Central carbon metabolites and amino acids in Babesia divergens-infected human erythrocyte cultures (targeted LC-MS, negative mode)

Babesia divergens, an apicomplexan parasite of red blood cells, was grown in human erythrocytes to about 40% parasitemia. The washed pellets, which mix infected and uninfected cells, were extracted with cold methanol. Glycolytic and pentose phosphate intermediates, organic acids, cofactors and amino acids were measured by targeted LC-MS/MS.

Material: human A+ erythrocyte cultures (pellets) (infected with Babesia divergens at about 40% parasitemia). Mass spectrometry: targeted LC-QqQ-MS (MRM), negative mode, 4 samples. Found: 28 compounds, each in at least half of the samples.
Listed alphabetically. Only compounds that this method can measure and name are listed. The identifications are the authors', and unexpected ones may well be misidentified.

• 2-Oxoglutaric acid
• AMP
• Asparagine
• Citric acid or Isocitric acid
• Dihydroxyacetone phosphate
• Fumaric acid
• Glutamic acid
• Glutamine
• Histidine
• Isoleucine
• Itaconic acid
• Lactic acid
• Leucine
• Malic acid
• Methionine
• NAD+
• NADH
• Pentose 5-phosphate
• Phenylalanine
• Phosphoenolpyruvic acid
• Proline
• Pyruvic acid
• Ribose 5-phosphate
• Sedoheptulose 7-phosphate
• Serine
• Succinic acid
• Threonine
• Tyrosine

Itaconic acid is detected here. Human red cells have no known route to make it, so its origin in these cultures is unresolved.